Chlamydomonas reinhardtii LCI23 (Low-CO2-inducible protein)

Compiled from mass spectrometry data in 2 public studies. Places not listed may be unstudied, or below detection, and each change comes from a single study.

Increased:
- 0.2 M NaCl for 18 h vs time-matched control without added NaCl [cultures of Chlamydomonas reinhardtii low-starch strain CC-4325 sta1-1 grown in TAP medium]: 1.6-fold (n=2)
- 0.2 M NaCl for 11 h vs onset of NaCl stress (0 h) [cultures of Chlamydomonas reinhardtii low-starch strain CC-4325 sta1-1 grown in TAP medium]: 1.7-fold (n=2)
- 0.2 M NaCl for 18 h vs onset of NaCl stress (0 h) [cultures of Chlamydomonas reinhardtii low-starch strain CC-4325 sta1-1 grown in TAP medium]: 1.5-fold (n=2)

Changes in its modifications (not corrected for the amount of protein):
- S318 phosphorylation (CHLRE_06g281600v5): high light for 24 h vs normal light [Chlamydomonas reinhardtii cells grown photoautotrophically in TP medium (strains CC-124, CC-125 and CC-4375 IFT46::YFP)]: 3.7-fold higher (n=12)
- S612 phosphorylation (CHLRE_06g281600v5): high light for 24 h vs normal light [Chlamydomonas reinhardtii cells grown photoautotrophically in TP medium (strains CC-124, CC-125 and CC-4375 IFT46::YFP)]: 3.7-fold higher (n=12)
- S614 phosphorylation (CHLRE_06g281600v5): high light for 24 h vs normal light [Chlamydomonas reinhardtii cells grown photoautotrophically in TP medium (strains CC-124, CC-125 and CC-4375 IFT46::YFP)]: 2-fold higher (n=12)
- S736 phosphorylation (CHLRE_06g281600v5): high light for 24 h vs normal light [Chlamydomonas reinhardtii cells grown photoautotrophically in TP medium (strains CC-124, CC-125 and CC-4375 IFT46::YFP)]: 4.4-fold higher (n=12)